**Mytilus galloprovincialis Radixin (MGAL_10B045626)**

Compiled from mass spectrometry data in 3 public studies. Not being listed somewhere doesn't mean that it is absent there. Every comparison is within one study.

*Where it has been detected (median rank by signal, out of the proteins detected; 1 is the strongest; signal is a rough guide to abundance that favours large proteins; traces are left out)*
  hemocytes: #430 of 1100 (1 study)
  gill: #1000 of 3600 (1 study)
  oocytes: #1600 of 2700 (1 study)